Phospholipid species in human neuroblastoma COG-N-145 cells

This page profiles membrane phospholipids in COG-N-145, a human neuroblastoma cell line. The study's focus is the contact between the endoplasmic reticulum and mitochondria, where phospholipids are exchanged between the two organelles, and how it relates to multidrug resistance. Cells were cultured in IMDM with 10% fetal bovine serum, and lipids were extracted by Bligh-Dyer and analyzed by reversed-phase LC-QTOF in negative ion mode.

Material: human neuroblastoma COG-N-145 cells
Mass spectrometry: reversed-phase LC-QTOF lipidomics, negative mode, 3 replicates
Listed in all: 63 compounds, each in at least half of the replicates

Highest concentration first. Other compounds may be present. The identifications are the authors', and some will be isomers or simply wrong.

| rank | compound |
| --- | --- |
| 1 | PC 34:1 |
| 2 | PC 32:1 |
| 3 | PC 36:1 |
| 4 | PC 32:0 |
| 5 | PC 34:2 |
| 6 | PC 36:2 |
| 7 | PC 34:0 |
| 8 | PE 38:4 |
| 9 | PC 30:1 |
| 10 | PE 36:2 |
| 11 | PE 40:4 |
| 12 | PE 34:1 |
| 13 | PC 36:3 |
| 14 | PC 36:4 |
| 15 | PE 38:3 |
| 16 | PC 38:3 |
| 17 | PC 38:6 |
| 18 | PC 38:4 |
| 19 | PC 38:5 |
| 20 | PE 40:5 |
| 21 | PE 40:6 |
| 22 | PE 32:0 |
| 23 | PC 40:7 |
| 24 | PE 40:7 |
| 25 | PC 40:4 |
| 26 | PE 38:6 |
| 27 | PC 38:1 |
| 28 | PC 38:2 |
| 29 | PI 38:4 |
| 30 | PE 36:4 |
| 31 | PE 34:2 |
| 32 | PE 38:2 |
| 33 | PE 34:0 |
| 34 | LPC 16:0 |
| 35 | PI 38:3 |
| 36 | PE 36:3 |
| 37 | PE 36:1 |
| 38 | PI 38:5 |
| 39 | LPE 18:0 |
| 40 | LPC 18:1 |
| 41 | PE 32:1 |
| 42 | PC 42:4 |
| 43 | PI 36:4 |
| 44 | PE 38:5 |
| 45 | LPE O-18:1 |
| 46 | PE 38:1 |
| 47 | LPE 18:1 |
| 48 | LPE O-18:2 |
| 49 | LPE 20:0 |
| 50 | PI 38:2 |
| 51 | PI 40:5 |
| 52 | PI 36:3 |
| 53 | LPE 16:0 |
| 54 | PI 40:4 |
| 55 | PI 34:1 |
| 56 | LPE O-20:1 |
| 57 | PI 40:7 |
| 58 | PI 38:6 |
| 59 | LPE 20:1 |
| 60 | PI 34:2 |
| 61 | PI 36:5 |
| 62 | LPI 18:0 |
| 63 | PI 34:3 |

PC 34:1, PC 32:1 and PC 36:1 are the top species. PE 38:4 is the leading ethanolamine lipid, followed by PE 36:2 and the polyunsaturated PE 40:4. Lipids are named by summed chain composition, and the classes listed include PC, PE, PI and lyso forms.